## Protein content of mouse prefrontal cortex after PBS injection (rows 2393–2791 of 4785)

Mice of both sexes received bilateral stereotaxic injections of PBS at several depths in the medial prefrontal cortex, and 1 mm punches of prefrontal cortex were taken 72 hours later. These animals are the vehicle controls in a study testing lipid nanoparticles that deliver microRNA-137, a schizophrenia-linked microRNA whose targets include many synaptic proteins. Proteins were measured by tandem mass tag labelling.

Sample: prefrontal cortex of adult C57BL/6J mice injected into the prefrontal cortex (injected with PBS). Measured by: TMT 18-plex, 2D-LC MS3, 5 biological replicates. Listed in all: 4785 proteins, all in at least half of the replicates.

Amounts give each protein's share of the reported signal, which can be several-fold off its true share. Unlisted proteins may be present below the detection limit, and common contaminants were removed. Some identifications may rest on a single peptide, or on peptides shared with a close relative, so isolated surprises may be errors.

| Rank | Gene | Abundance (ppm) |
| --- | --- | --- |
| 2393 | Mdga2 | 40 |
| 2394 | Prrt3 | 40 |
| 2395 | Tmem9b | 40 |
| 2396 | Dhx29 | 40 |
| 2397 | Tm9sf3 | 40 |
| 2398 | Nmral1 | 40 |
| 2399 | Uqcrh | 40 |
| 2400 | Akt1 | 40 |
| 2401 | Sik3 | 40 |
| 2402 | Stxbp6 | 39 |
| 2403 | Hint2 | 39 |
| 2404 | Dnajb2 | 39 |
| 2405 | Ccdc93 | 39 |
| 2406 | Stk24 | 39 |
| 2407 | Fah | 39 |
| 2408 | Dock4 | 39 |
| 2409 | Atpaf1 | 39 |
| 2410 | Camsap1 | 39 |
| 2411 | Nmt2 | 39 |
| 2412 | Smc3 | 39 |
| 2413 | Zc3h15 | 39 |
| 2414 | Robo1 | 39 |
| 2415 | Sorcs2 | 39 |
| 2416 | Mapk9 | 39 |
| 2417 | Osbpl9 | 39 |
| 2418 | Aarsd1 | 39 |
| 2419 | Erlec1 | 39 |
| 2420 | Itm2c | 39 |
| 2421 | Nup62 | 39 |
| 2422 | Atox1 | 39 |
| 2423 | Sema4a | 39 |
| 2424 | Ubfd1 | 38 |
| 2425 | Sri | 38 |
| 2426 | Znf512 | 38 |
| 2427 | Mia3 | 38 |
| 2428 | Tmed7 | 38 |
| 2429 | Arhgap5 | 38 |
| 2430 | Lmbrd2 | 38 |
| 2431 | Fnbp1l | 38 |
| 2432 | Ythdf3 | 38 |
| 2433 | Rab8b | 38 |
| 2434 | Vwa5a | 38 |
| 2435 | Stt3b | 38 |
| 2436 | Nedd4l | 38 |
| 2437 | Cnpy2 | 38 |
| 2438 | Gabra3 | 38 |
| 2439 | Elmo1 | 38 |
| 2440 | Ralgapa1 | 38 |
| 2441 | Adam11 | 38 |
| 2442 | Arxes1 | 38 |
| 2443 | Itsn2 | 38 |
| 2444 | Slc16a1 | 38 |
| 2445 | Gramd4 | 38 |
| 2446 | Abhd11 | 38 |
| 2447 | Rab27b | 38 |
| 2448 | Ncln | 37 |
| 2449 | Ube2e2 | 37 |
| 2450 | Tmx1 | 37 |
| 2451 | Rasgrf2 | 37 |
| 2452 | Lrrc8a | 37 |
| 2453 | Kras | 37 |
| 2454 | Hdgfl2 | 37 |
| 2455 | Gnpda1 | 37 |
| 2456 | Rab31 | 37 |
| 2457 | Myo1b | 37 |
| 2458 | Cdv3 | 37 |
| 2459 | Tmpo | 37 |
| 2460 | Fmnl2 | 37 |
| 2461 | Eif2b3 | 37 |
| 2462 | Osbpl6 | 37 |
| 2463 | Bub3 | 37 |
| 2464 | Aip | 37 |
| 2465 | Elavl2 | 37 |
| 2466 | Tubgcp2 | 36 |
| 2467 | Plcg1 | 36 |
| 2468 | Usp47 | 36 |
| 2469 | Mef2c | 36 |
| 2470 | Khdrbs3 | 36 |
| 2471 | Grid2 | 36 |
| 2472 | Mrpl46 | 36 |
| 2473 | Serpinf2 | 36 |
| 2474 | Csnk1a1 | 36 |
| 2475 | Mlycd | 36 |
| 2476 | Stard10 | 36 |
| 2477 | Wdr26 | 36 |
| 2478 | Clic1 | 36 |
| 2479 | Usp11 | 36 |
| 2480 | Akr1e2 | 36 |
| 2481 | Syn3 | 36 |
| 2482 | Cul4a | 36 |
| 2483 | Pdcd10 | 36 |
| 2484 | Pgbd5 | 36 |
| 2485 | Nutf2 | 36 |
| 2486 | Cdc42bpa | 36 |
| 2487 | Ssr4 | 36 |
| 2488 | Srpk2 | 36 |
| 2489 | Cirbp | 36 |
| 2490 | Snrpb | 36 |
| 2491 | Dnal1 | 36 |
| 2492 | Ppm1b | 36 |
| 2493 | Mapk10 | 36 |
| 2494 | Anp32b | 36 |
| 2495 | Cfb | 36 |
| 2496 | Fbl | 36 |
| 2497 | Braf | 36 |
| 2498 | S100a8 | 35 |
| 2499 | Pmpcb | 35 |
| 2500 | Rae1 | 35 |
| 2501 | Katnal1 | 35 |
| 2502 | Cope | 35 |
| 2503 | Akt3 | 35 |
| 2504 | Prpf40a | 35 |
| 2505 | Pdpr | 35 |
| 2506 | Mtap | 35 |
| 2507 | Tor1aip1 | 35 |
| 2508 | Shmt2 | 35 |
| 2509 | Uap1l1 | 35 |
| 2510 | Sars2 | 35 |
| 2511 | Sacs | 35 |
| 2512 | Gss | 35 |
| 2513 | Omp | 35 |
| 2514 | Ralyl | 35 |
| 2515 | Habp2 | 35 |
| 2516 | Ppip5k1 | 35 |
| 2517 | Ube4b | 35 |
| 2518 | Camk1 | 35 |
| 2519 | Aplp1 | 35 |
| 2520 | Tyw5 | 35 |
| 2521 | Acsf3 | 35 |
| 2522 | Cnpy3 | 35 |
| 2523 | Kcnq2 | 35 |
| 2524 | Kpna1 | 35 |
| 2525 | Hecw2 | 35 |
| 2526 | Numb | 35 |
| 2527 | Stxbp3 | 35 |
| 2528 | Nck2 | 35 |
| 2529 | Fkbp5 | 35 |
| 2530 | Tmed9 | 35 |
| 2531 | Ctss | 35 |
| 2532 | Mrps23 | 35 |
| 2533 | Jup | 35 |
| 2534 | Lrrc4b | 34 |
| 2535 | Cfap418 | 34 |
| 2536 | Adgrb3 | 34 |
| 2537 | Wdr5 | 34 |
| 2538 | Acot11 | 34 |
| 2539 | Tbcd | 34 |
| 2540 | Rbbp4 | 34 |
| 2541 | Smarca4 | 34 |
| 2542 | Nagk | 34 |
| 2543 | Mtnd5 | 34 |
| 2544 | Copz1 | 34 |
| 2545 | Smpd3 | 34 |
| 2546 | Dnajb12 | 34 |
| 2547 | Cops7b | 34 |
| 2548 | Gldc | 34 |
| 2549 | Fam120c | 34 |
| 2550 | Fry | 34 |
| 2551 | Ogfr | 34 |
| 2552 | Comt | 34 |
| 2553 | Hsd17b11 | 34 |
| 2554 | Acox1 | 34 |
| 2555 | F3 | 34 |
| 2556 | Samhd1 | 34 |
| 2557 | Agfg1 | 34 |
| 2558 | Pde4b | 34 |
| 2559 | Csmd2 | 34 |
| 2560 | Fam136a | 33 |
| 2561 | Pef1 | 33 |
| 2562 | Scfd1 | 33 |
| 2563 | Eif3f | 33 |
| 2564 | Aamdc | 33 |
| 2565 | Hecw1 | 33 |
| 2566 | Plcb4 | 33 |
| 2567 | Cpne2 | 33 |
| 2568 | Lzic | 33 |
| 2569 | Ddi2 | 33 |
| 2570 | Fmr1 | 33 |
| 2571 | Hexa | 33 |
| 2572 | Ddx46 | 33 |
| 2573 | Crtac1 | 33 |
| 2574 | Apool | 33 |
| 2575 | Camsap3 | 33 |
| 2576 | Slc25a20 | 33 |
| 2577 | Orm1 | 33 |
| 2578 | Slc27a1 | 33 |
| 2579 | Arih1 | 33 |
| 2580 | Nectin1 | 33 |
| 2581 | Mtmr2 | 33 |
| 2582 | Aspa | 33 |
| 2583 | Dcun1d1 | 33 |
| 2584 | Grm1 | 33 |
| 2585 | Mindy1 | 33 |
| 2586 | Dnah8 | 33 |
| 2587 | Rab9b | 33 |
| 2588 | Cpt2 | 33 |
| 2589 | Ighg2c | 33 |
| 2590 | Tsfm | 33 |
| 2591 | Cpne7 | 33 |
| 2592 | Sltm | 33 |
| 2593 | Dhx30 | 33 |
| 2594 | Snu13 | 33 |
| 2595 | Eefsec | 33 |
| 2596 | Slc6a7 | 33 |
| 2597 | Kif3a | 33 |
| 2598 | Llgl1 | 32 |
| 2599 | Stx4 | 32 |
| 2600 | Ccz1 | 32 |
| 2601 | Stim2 | 32 |
| 2602 | Faf2 | 32 |
| 2603 | Wasl | 32 |
| 2604 | Kidins220 | 32 |
| 2605 | Pycr2 | 32 |
| 2606 | Snap29 | 32 |
| 2607 | Eif3m | 32 |
| 2608 | Ttc19 | 32 |
| 2609 | Scn7a | 32 |
| 2610 | Igkc | 32 |
| 2611 | Ftl1 | 32 |
| 2612 | Dgke | 32 |
| 2613 | Ptn | 32 |
| 2614 | Gbf1 | 32 |
| 2615 | Rbm8a | 32 |
| 2616 | Alad | 32 |
| 2617 | Cacna2d2 | 32 |
| 2618 | Mta1 | 32 |
| 2619 | Srsf10 | 32 |
| 2620 | Ptma | 32 |
| 2621 | C1qa | 32 |
| 2622 | Sh3rf1 | 32 |
| 2623 | Grid1 | 32 |
| 2624 | Ccdc124 | 32 |
| 2625 | Araf | 32 |
| 2626 | Svop | 32 |
| 2627 | Ociad2 | 32 |
| 2628 | Taok2 | 32 |
| 2629 | Ap3s2 | 31 |
| 2630 | Pym1 | 31 |
| 2631 | Faim | 31 |
| 2632 | Exog | 31 |
| 2633 | Ncstn | 31 |
| 2634 | Ccdc6 | 31 |
| 2635 | Nit1 | 31 |
| 2636 | Fam131b | 31 |
| 2637 | Epha3 | 31 |
| 2638 | Apob | 31 |
| 2639 | Olfm2 | 31 |
| 2640 | Apeh | 31 |
| 2641 | Wipi2 | 31 |
| 2642 | Ppp1r13b | 31 |
| 2643 | Atg9a | 31 |
| 2644 | Aida | 31 |
| 2645 | Pkp4 | 31 |
| 2646 | Cmtm5 | 31 |
| 2647 | Dip2a | 31 |
| 2648 | Trpv2 | 31 |
| 2649 | Stk38l | 31 |
| 2650 | Ric8a | 31 |
| 2651 | C1qb | 31 |
| 2652 | Gga3 | 31 |
| 2653 | Pcp4l1 | 31 |
| 2654 | Carmil2 | 30 |
| 2655 | Trim9 | 30 |
| 2656 | Dazap1 | 30 |
| 2657 | Ppp2r2d | 30 |
| 2658 | Fbxo22 | 30 |
| 2659 | Adgrl2 | 30 |
| 2660 | Tusc3 | 30 |
| 2661 | Apba1 | 30 |
| 2662 | Arhgef9 | 30 |
| 2663 | Thrap3 | 30 |
| 2664 | Cbr4 | 30 |
| 2665 | Oxsr1 | 30 |
| 2666 | Gm19410 | 30 |
| 2667 | Tbc1d13 | 30 |
| 2668 | Hdac2 | 30 |
| 2669 | Ddx21 | 30 |
| 2670 | Calcoco1 | 30 |
| 2671 | Rbsn | 30 |
| 2672 | Zer1 | 30 |
| 2673 | Gm2a | 30 |
| 2674 | Traf3 | 30 |
| 2675 | Rnf114 | 30 |
| 2676 | Nup210 | 30 |
| 2677 | Btbd17 | 30 |
| 2678 | Cfap36 | 30 |
| 2679 | Ddah2 | 30 |
| 2680 | Gipc1 | 30 |
| 2681 | Rilpl1 | 30 |
| 2682 | Srsf4 | 30 |
| 2683 | Uqcc2 | 30 |
| 2684 | Gask1b | 30 |
| 2685 | Ca4 | 30 |
| 2686 | Nrbp1 | 30 |
| 2687 | Sec61a1 | 30 |
| 2688 | Pi4k2a | 29 |
| 2689 | Tenm1 | 29 |
| 2690 | Agrn | 29 |
| 2691 | Agps | 29 |
| 2692 | Mrps27 | 29 |
| 2693 | Rnf141 | 29 |
| 2694 | Adgrb2 | 29 |
| 2695 | Atg5 | 29 |
| 2696 | Akr7a2 | 29 |
| 2697 | Scyl2 | 29 |
| 2698 | Mrs2 | 29 |
| 2699 | Elavl3 | 29 |
| 2700 | Mrpl12 | 29 |
| 2701 | Emb | 29 |
| 2702 | Als2 | 29 |
| 2703 | Man2c1 | 29 |
| 2704 | Cacna1b | 29 |
| 2705 | Armc1 | 29 |
| 2706 | Msra | 29 |
| 2707 | Atp13a1 | 29 |
| 2708 | Fbxo6 | 29 |
| 2709 | Vps33a | 29 |
| 2710 | Clmn | 29 |
| 2711 | Ube2f | 29 |
| 2712 | Col4a2 | 29 |
| 2713 | Chmp7 | 29 |
| 2714 | Pus7l | 29 |
| 2715 | Ufd1 | 29 |
| 2716 | Abcb1a | 29 |
| 2717 | Snrpa1 | 29 |
| 2718 | Wdsub1 | 29 |
| 2719 | Naa35 | 29 |
| 2720 | Brinp1 | 29 |
| 2721 | Elp4 | 29 |
| 2722 | Syt2 | 29 |
| 2723 | Atad1 | 29 |
| 2724 | Lpgat1 | 29 |
| 2725 | Gabra4 | 29 |
| 2726 | Rcn1 | 29 |
| 2727 | Atg2b | 28 |
| 2728 | Btf3l4 | 28 |
| 2729 | Gmpr | 28 |
| 2730 | Mrps17 | 28 |
| 2731 | Lcmt1 | 28 |
| 2732 | Cyth1 | 28 |
| 2733 | Tmod1 | 28 |
| 2734 | Lyz2 | 28 |
| 2735 | Pdp1 | 28 |
| 2736 | Adar | 28 |
| 2737 | Cfdp1 | 28 |
| 2738 | Acp6 | 28 |
| 2739 | Atp6ap2 | 28 |
| 2740 | Jagn1 | 28 |
| 2741 | Nudt10 | 28 |
| 2742 | Rbm17 | 28 |
| 2743 | Dhrs7 | 28 |
| 2744 | Ddx19b | 28 |
| 2745 | Mb21d2 | 28 |
| 2746 | Hectd1 | 28 |
| 2747 | Elfn2 | 28 |
| 2748 | Mtfp1 | 28 |
| 2749 | Shisa7 | 28 |
| 2750 | Pdlim5 | 28 |
| 2751 | Rasgrp1 | 28 |
| 2752 | Edil3 | 28 |
| 2753 | Psmd9 | 28 |
| 2754 | Agpat4 | 28 |
| 2755 | Gnb4 | 28 |
| 2756 | Slc25a25 | 28 |
| 2757 | Impdh2 | 28 |
| 2758 | Washc4 | 28 |
| 2759 | Plppr3 | 28 |
| 2760 | Vamp4 | 28 |
| 2761 | Magi2 | 27 |
| 2762 | Sel1l | 27 |
| 2763 | Eif2a | 27 |
| 2764 | Nsmf | 27 |
| 2765 | Birc6 | 27 |
| 2766 | Ppp6r3 | 27 |
| 2767 | Mtfr1l | 27 |
| 2768 | Gmppb | 27 |
| 2769 | Rmnd1 | 27 |
| 2770 | Apod | 27 |
| 2771 | Prkaa2 | 27 |
| 2772 | Ltn1 | 27 |
| 2773 | Sos1 | 27 |
| 2774 | Mtif2 | 27 |
| 2775 | Tubg1 | 27 |
| 2776 | Smarcb1 | 27 |
| 2777 | Cdh10 | 27 |
| 2778 | Taco1 | 27 |
| 2779 | Pgam2 | 27 |
| 2780 | Rabgef1 | 27 |
| 2781 | Aph1a | 27 |
| 2782 | Pick1 | 27 |
| 2783 | Flii | 27 |
| 2784 | Ccdc47 | 27 |
| 2785 | Nell2 | 27 |
| 2786 | Bcl2l13 | 27 |
| 2787 | Pitpnm3 | 27 |
| 2788 | Bag5 | 27 |
| 2789 | Nr3c1 | 27 |
| 2790 | Nat8l | 27 |
| 2791 | Stom | 27 |